== Inter-alpha-trypsin inhibitor heavy chain 5 (ITIH5) in Felis catus ==

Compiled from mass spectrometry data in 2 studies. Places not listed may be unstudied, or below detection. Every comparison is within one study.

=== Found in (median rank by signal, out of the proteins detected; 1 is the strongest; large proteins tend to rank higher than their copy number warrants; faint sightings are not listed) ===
- adipose tissue	no. 220 of 350 (1 study)
- connective tissue	no. 630 of 1800 (1 study)
- blood serum	no. 600 of 1600 (1 study)